# CPE (Carboxypeptidase E) in Macaca fascicularis [Q4R4M3]

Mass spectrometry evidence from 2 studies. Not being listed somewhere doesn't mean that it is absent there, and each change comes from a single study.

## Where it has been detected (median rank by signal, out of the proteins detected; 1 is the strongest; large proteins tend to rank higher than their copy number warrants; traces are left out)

- cerebral cortex; no. 940 of 5300 (1 study)
- spinal cord; no. 1500 of 5200 (1 study)

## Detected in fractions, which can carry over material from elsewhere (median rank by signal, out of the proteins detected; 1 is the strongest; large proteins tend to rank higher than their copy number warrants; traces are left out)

- cerebral cortex, synaptosomes; no. 830 of 7900 (1 study)